TG 18:0_40:7

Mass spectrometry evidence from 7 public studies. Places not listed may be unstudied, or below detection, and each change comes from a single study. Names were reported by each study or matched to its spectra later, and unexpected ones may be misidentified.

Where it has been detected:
- blood plasma (Homo sapiens) | 2 studies
- liver (Mus musculus) | 2 studies
- A549 cells (Homo sapiens) | 1 study
- bone marrow-derived macrophages (Mus musculus) | 1 study
- liver tumor (Mus musculus) | 1 study

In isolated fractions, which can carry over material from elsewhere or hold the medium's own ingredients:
- SH-SY5Y cells, endolysosomes (Homo sapiens) | 1 study

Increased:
- acetylated LDL preload vs untreated — bone marrow-derived macrophages from male C57BL/6J mice — 30× (n=4)
- TLR3 ligand (48 h) vs untreated — bone marrow-derived macrophages from male C57BL/6J mice — 32× (n=4)
- TLR4 ligand (48 h) vs untreated — bone marrow-derived macrophages from male C57BL/6J mice — 46× (n=4)
- TLR3 ligand (48 h) vs no ligand, both preloaded with acetylated LDL — bone marrow-derived macrophages from male C57BL/6J mice — 3.9× (n=4); this study has 2 more such comparisons
- TLR3 ligand (24 h) vs untreated — bone marrow-derived macrophages differentiated in culture from C57BL/6J mice — quantified only in TLR3 24 h (n=4)
- TLR4 ligand (24 h) vs untreated — bone marrow-derived macrophages differentiated in culture from C57BL/6J mice — quantified only in TLR4 24 h (n=4)
- TLR3 ligand (48 h) vs untreated — bone marrow-derived macrophages differentiated in culture from C57BL/6J mice — 28× (n=4)
- TLR4 ligand (48 h) vs untreated — bone marrow-derived macrophages differentiated in culture from C57BL/6J mice — 12× (n=4)
- TLR7 ligand (48 h) vs untreated — bone marrow-derived macrophages differentiated in culture from C57BL/6J mice — 1.9× (n=4)
- TLR3 ligand (48 h) vs untreated — bone marrow-derived macrophages from C57BL/6J mice — 52× (n=4)
- TLR4 ligand (48 h) vs untreated — bone marrow-derived macrophages from C57BL/6J mice — 14× (n=4)
- TLR7 ligand (48 h) vs untreated — bone marrow-derived macrophages from C57BL/6J mice — 6.6× (n=4)
- TLR9 ligand (48 h) vs untreated — bone marrow-derived macrophages from C57BL/6J mice — 3× (n=4)
- TLR3 ligand vs untreated, in IFNAR knockout cells — bone marrow-derived macrophages from C57BL/6J mice, IFNAR knockout — 1.6× (n=4)
- TLR4 ligand plus interferon-gamma vs untreated, in IFNAR knockout cells — bone marrow-derived macrophages from C57BL/6J mice, IFNAR knockout — 11× (n=4)
- high fat diet vs control diet, both PBS injected — liver of adult male C57BL/6N mice — 8.4× (n=4)
- tumor vs adjacent liver, high fat diet with diethylnitrosamine — hepatocellular carcinoma tumor tissue of adult male C57BL/6N mice vs liver of adult male C57BL/6N mice — 3.2× (n=4)